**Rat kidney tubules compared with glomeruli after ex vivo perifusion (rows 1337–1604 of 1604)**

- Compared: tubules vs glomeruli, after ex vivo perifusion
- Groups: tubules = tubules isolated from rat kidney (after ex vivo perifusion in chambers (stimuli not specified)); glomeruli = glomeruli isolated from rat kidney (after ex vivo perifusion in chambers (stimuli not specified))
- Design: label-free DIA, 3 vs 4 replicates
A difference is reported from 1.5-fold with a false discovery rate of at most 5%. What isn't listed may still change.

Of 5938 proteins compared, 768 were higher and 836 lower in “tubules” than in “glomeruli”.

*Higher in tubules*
- Ccdc51 [2.1-fold, 3/3 agree]
- Gls [2.1-fold, 3/3 agree]
- Liver carboxylesterase B-1 (Q63010) [2.1-fold, 3/3 agree]
- Ecsit [2.1-fold, 3/3 agree]
- Dpm1 [2.1-fold, 3/3 agree]
- Tomm70 [2.1-fold, 3/3 agree]
- Gpx1 [2.1-fold, 3/3 agree]
- Gla [2.1-fold, 3/3 agree]
- Lyplal1 [2.1-fold, 3/3 agree]
- Dmgdh [2.1-fold, 3/3 agree]
- Akr7a2 [2.1-fold, 3/3 agree]
- Clybl [2.1-fold, 3/3 agree]
- Slc37a4 [2.1-fold, 3/3 agree]
- Lrba [2.1-fold, 3/3 agree]
- Lrpap1 [2.1-fold, 3/3 agree]
- Nfs1 [2.1-fold, 3/3 agree]
- Suox [2.1-fold, 3/3 agree]
- Quinone oxidoreductase-like protein 2 (B0BNC9) [2.1-fold, 3/3 agree]
- Pepd [2.1-fold, 3/3 agree]
- Hint3 [2.1-fold, 3/3 agree]
- Atp5mg [2.1-fold, 3/3 agree]
- Acot2 [2.1-fold, 3/3 agree]
- Ndufs5 [2.1-fold, 3/3 agree]
- Acat1 [2.1-fold, 3/3 agree]
- Idh3B [2.1-fold, 3/3 agree]
- Ugt1a1 [2.1-fold, 3/3 agree]
- Slc5a2 [2.1-fold, 3/3 agree]
- Snx5 [2.1-fold, 3/3 agree]
- Epb41l1 [2.1-fold, 3/3 agree]
- Abcf2 [2.1-fold, 3/3 agree]
- Ces2g [2.1-fold, 3/3 agree]
- Ptges2 [2.1-fold, 3/3 agree]
- Gstz1 [2.1-fold, 3/3 agree]
- Glyat [2-fold, 3/3 agree]
- Cyp2e1 [2-fold, 3/3 agree]
- Rmnd1 [2-fold, 3/3 agree]
- Cdc42 [2-fold, 3/3 agree]
- Clptm1 [2-fold, 3/3 agree]
- Ube2k [2-fold, 3/3 agree]
- Ndufb10 [2-fold, 3/3 agree]
- Uqcrq [2-fold, 3/3 agree]
- Slc25a15 [2-fold, 3/3 agree]
- Slc3a1 [2-fold, 3/3 agree]
- Idh2 [2-fold, 3/3 agree]
- Gpx4 [2-fold, 3/3 agree]
- Arf4 [2-fold, 3/3 agree]
- Dlat [2-fold, 3/3 agree]
- Washc5 [2-fold, 3/3 agree]
- Cyp4a14 [2-fold, 3/3 agree]
- Nme3 [2-fold, 3/3 agree]
- Decr1 [2-fold, 3/3 agree]
- Naxe [2-fold, 3/3 agree]
- Ndufs4 [2-fold, 3/3 agree]
- Ola1 [2-fold, 3/3 agree]
- Atp5f1a [2-fold, 3/3 agree]
- Cisd3 [2-fold, 3/3 agree]
- Clta [2-fold, 3/3 agree]
- Rab34 [2-fold, 3/3 agree]
- Eef1a1 [2-fold, 3/3 agree]
- Nars2 [2-fold, 3/3 agree]
- Alpl [2-fold, 3/3 agree]
- Cisd1 [2-fold, 3/3 agree]
- Idh3g [2-fold, 3/3 agree]
- Hadhb [2-fold, 3/3 agree]
- Nat8 [2-fold, 3/3 agree]
- Coa3 [2-fold, 3/3 agree]
- Mif [2-fold, 3/3 agree]
- Mrpl39 [2-fold, 3/3 agree]
- Aco2 [2-fold, 3/3 agree]
- D2hgdh [1.9-fold, 3/3 agree]
- Cox5b [1.9-fold, 3/3 agree]
- Slc25a13 [1.9-fold, 3/3 agree]
- Ndufa9 [1.9-fold, 3/3 agree]
- Vps35 [1.9-fold, 3/3 agree]
- Sod2 [1.9-fold, 3/3 agree]
- UPF0598 protein C8orf82 homolog (Q642A4) [1.9-fold, 3/3 agree]
- Pdhx [1.9-fold, 3/3 agree]
- Ndufv1 [1.9-fold, 3/3 agree]
- Mrps5 [1.9-fold, 3/3 agree]
- Klc4 [1.9-fold, 3/3 agree]
- Ldhd [1.9-fold, 3/3 agree]
- Pacsin2 [1.9-fold, 3/3 agree]
- Tst [1.9-fold, 3/3 agree]
- Vwa8 [1.9-fold, 3/3 agree]
- Crat [1.9-fold, 3/3 agree]
- Snx2 [1.9-fold, 3/3 agree]
- Ndufb3 [1.9-fold, 3/3 agree]
- Phb1 [1.9-fold, 3/3 agree]
- Cpt1a [1.9-fold, 3/3 agree]
- Hspd1 [1.9-fold, 3/3 agree]
- Atp5mf [1.9-fold, 3/3 agree]
- Acadl [1.9-fold, 3/3 agree]
- Nat8b [1.8-fold, 3/3 agree]
- Lyrm4 [1.8-fold, 3/3 agree]
- Cyp4a2 [1.8-fold, 3/3 agree]
- Samm50 [1.8-fold, 3/3 agree]
- Clpx [1.8-fold, 3/3 agree]
- Apmap [1.8-fold, 3/3 agree]
- Hsd17b10 [1.8-fold, 3/3 agree]
- Hsdl2 [1.8-fold, 3/3 agree]
- Slc25a21 [1.8-fold, 3/3 agree]
- Amt [1.8-fold, 3/3 agree]
- Slc25a51 [1.8-fold, 3/3 agree]
- Lap3 [1.8-fold, 3/3 agree]
- Atp5f1b [1.8-fold, 3/3 agree]
- Bcap31 [1.8-fold, 3/3 agree]
- Abat [1.8-fold, 3/3 agree]
- Atp5pf [1.8-fold, 3/3 agree]
- Spr [1.8-fold, 3/3 agree]
- Blvra [1.8-fold, 3/3 agree]
- Dhodh [1.8-fold, 3/3 agree]
- Cox4i1 [1.8-fold, 3/3 agree]
- Uqcrb [1.8-fold, 3/3 agree]
- Vdac1 [1.8-fold, 3/3 agree]
- Tufm [1.8-fold, 3/3 agree]
- Glud1 [1.8-fold, 3/3 agree]
- Pdha1l1 [1.7-fold, 3/3 agree]
- Mrpl17 [1.7-fold, 3/3 agree]
- Etfdh [1.7-fold, 3/3 agree]
- Oxct1 [1.7-fold, 3/3 agree]
- Got2 [1.7-fold, 3/3 agree]
- Rps11 [1.7-fold, 3/3 agree]
- Coq10b [1.7-fold, 3/3 agree]
- Hadha [1.7-fold, 3/3 agree]
- Lonp1 [1.7-fold, 3/3 agree]
- Prdx5 [1.7-fold, 3/3 agree]
- Fahd2a [1.7-fold, 3/3 agree]
- Hdlbp [1.7-fold, 3/3 agree]
- Dlst [1.7-fold, 3/3 agree]
- Vdac3 [1.6-fold, 3/3 agree]
- Ivd [1.6-fold, 3/3 agree]
- Immt [1.6-fold, 3/3 agree]
- Prkar1a [1.6-fold, 3/3 agree]
- Aldh2 [1.6-fold, 3/3 agree]
- Atp1a1 [1.6-fold, 3/3 agree]
- Gpi [1.5-fold, 3/3 agree]

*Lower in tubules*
- Mecp2 [2.5-fold, 3/3 agree]
- Kank3 [2.5-fold, 3/3 agree]
- Rab8b [2.5-fold, 3/3 agree]
- Ythdf1 [2.5-fold, 3/3 agree]
- Cant1 [2.5-fold, 3/3 agree]
- Gnb1 [2.5-fold, 3/3 agree]
- Vasp [2.5-fold, 3/3 agree]
- Ppp1r12a [2.5-fold, 3/3 agree]
- Atp2a3 [2.5-fold, 3/3 agree]
- Marcks [2.5-fold, 3/3 agree]
- Utrn [2.5-fold, 3/3 agree]
- Trir [2.5-fold, 3/3 agree]
- Actr2 [2.5-fold, 3/3 agree]
- Pals1 [2.4-fold, 3/3 agree]
- Fermt2 [2.4-fold, 3/3 agree]
- Camk2g [2.4-fold, 3/3 agree]
- Gbp7 [2.4-fold, 3/3 agree]
- Lbr [2.4-fold, 3/3 agree]
- Cavin1 [2.4-fold, 3/3 agree]
- Gnai2 [2.4-fold, 3/3 agree]
- Txndc5 [2.4-fold, 3/3 agree]
- Strn3 [2.4-fold, 3/3 agree]
- Csrp1 [2.4-fold, 3/3 agree]
- C10h5orf15 [2.4-fold, 3/3 agree]
- Tapbp [2.4-fold, 3/3 agree]
- Rtn4 [2.4-fold, 3/3 agree]
- Niban1 [2.4-fold, 3/3 agree]
- Abca8a [2.4-fold, 3/3 agree]
- Lima1 [2.3-fold, 3/3 agree]
- Hnrnpa1 [2.3-fold, 3/3 agree]
- Wls [2.3-fold, 3/3 agree]
- Hdac1 [2.3-fold, 3/3 agree]
- Git1 [2.3-fold, 3/3 agree]
- Rras2 [2.3-fold, 3/3 agree]
- Armc8 [2.3-fold, 3/3 agree]
- Plcb1 [2.3-fold, 3/3 agree]
- Mospd2 [2.3-fold, 3/3 agree]
- Trip6 [2.3-fold, 3/3 agree]
- Acap2 [2.3-fold, 3/3 agree]
- Wwp1 [2.3-fold, 3/3 agree]
- Tagln2 [2.3-fold, 3/3 agree]
- Hspb1 [2.3-fold, 3/3 agree]
- Vcl [2.3-fold, 3/3 agree]
- Ero1a [2.3-fold, 3/3 agree]
- Gsn [2.3-fold, 3/3 agree]
- Isyna1 [2.3-fold, 3/3 agree]
- Atp11c [2.3-fold, 3/3 agree]
- Zc3h18 [2.3-fold, 3/3 agree]
- Abcg3l3 [2.3-fold, 3/3 agree]
- Sdcbp [2.2-fold, 3/3 agree]
- Smc1a [2.2-fold, 3/3 agree]
- Actb [2.2-fold, 3/3 agree]
- Efr3a [2.2-fold, 3/3 agree]
- Iqgap2 [2.2-fold, 3/3 agree]
- Sec61b [2.2-fold, 3/3 agree]
- Cnn3 [2.2-fold, 3/3 agree]
- Raly [2.2-fold, 3/3 agree]
- S100a4 [2.2-fold, 3/3 agree]
- Ilk [2.2-fold, 3/3 agree]
- Myl6 [2.2-fold, 3/3 agree]
- Rab3gap2 [2.2-fold, 3/3 agree]
- Hmgb2 [2.2-fold, 3/3 agree]
- Adam10 [2.2-fold, 3/3 agree]
- Pnp [2.1-fold, 3/3 agree]
- Coro1c [2.1-fold, 3/3 agree]
- Lmf2 [2.1-fold, 3/3 agree]
- Kank2 [2.1-fold, 3/3 agree]
- Gnb2 [2.1-fold, 3/3 agree]
- Csnk2a1 [2.1-fold, 3/3 agree]
- Slk [2.1-fold, 3/3 agree]
- Elp1 [2.1-fold, 3/3 agree]
- Cltb [2.1-fold, 3/3 agree]
- Cap1 [2.1-fold, 3/3 agree]
- Acly [2.1-fold, 3/3 agree]
- Pls3 [2.1-fold, 3/3 agree]
- C19h1orf198 [2.1-fold, 3/3 agree]
- Hspa12a [2.1-fold, 3/3 agree]
- Ren1 [2.1-fold, 3/3 agree]
- Ruvbl1 [2.1-fold, 3/3 agree]
- Sf1 [2.1-fold, 3/3 agree]
- Capn1 [2.1-fold, 3/3 agree]
- Septin4 [2.1-fold, 3/3 agree]
- Smc3 [2.1-fold, 3/3 agree]
- Ppp1r9b [2.1-fold, 3/3 agree]
- H4f3 [2-fold, 3/3 agree]
- Anxa6 [2-fold, 3/3 agree]
- Fam3c [2-fold, 3/3 agree]
- Capn2 [2-fold, 3/3 agree]
- Abi1 [2-fold, 3/3 agree]
- Rap1a [2-fold, 3/3 agree]
- Wdr48 [2-fold, 3/3 agree]
- Lmo7 [2-fold, 3/3 agree]
- Eea1 [2-fold, 3/3 agree]
- Prdx4 [2-fold, 3/3 agree]
- Hist2h3c2 [2-fold, 3/3 agree]
- Sfpq [2-fold, 3/3 agree]
- Ap2a1 [2-fold, 3/3 agree]
- Rhog [2-fold, 3/3 agree]
- Ccdc50 [2-fold, 3/3 agree]
- Septin7 [2-fold, 3/3 agree]
- Srsf4 [1.9-fold, 3/3 agree]
- Rai14 [1.9-fold, 3/3 agree]
- Lmnb2 [1.9-fold, 3/3 agree]
- Srsf7 [1.9-fold, 3/3 agree]
- Flnb [1.9-fold, 3/3 agree]
- Arhgef12 [1.9-fold, 3/3 agree]
- Cct2 [1.9-fold, 3/3 agree]
- Plxnb2 [1.9-fold, 3/3 agree]
- Tpm4 [1.9-fold, 3/3 agree]
- Macf1 [1.9-fold, 3/3 agree]
- Kars1 [1.9-fold, 3/3 agree]
- Cttn [1.9-fold, 3/3 agree]
- Hp1bp3 [1.9-fold, 3/3 agree]
- Lrrc1 [1.9-fold, 3/3 agree]
- Gpc4 [1.8-fold, 3/3 agree]
- Rac1 [1.8-fold, 3/3 agree]
- Pxn [1.8-fold, 3/3 agree]
- Fubp1 [1.8-fold, 3/3 agree]
- Jup [1.8-fold, 3/3 agree]
- Cavin2 [1.8-fold, 3/3 agree]
- Septin8 [1.8-fold, 3/3 agree]
- Macroh2a1 [1.8-fold, 3/3 agree]
- Actr3 [1.8-fold, 3/3 agree]
- Msn [1.8-fold, 3/3 agree]
- Enpep [1.7-fold, 3/3 agree]
- Serpina1 [1.7-fold, 3/3 agree]
- H1-4 [1.7-fold, 3/3 agree]
- Parva [1.7-fold, 3/3 agree]
- Stxbp3 [1.7-fold, 3/3 agree]
- Rps15 [1.6-fold, 3/3 agree]
- Ap2b1 [1.6-fold, 3/3 agree]
- Rab18 [1.6-fold, 3/3 agree]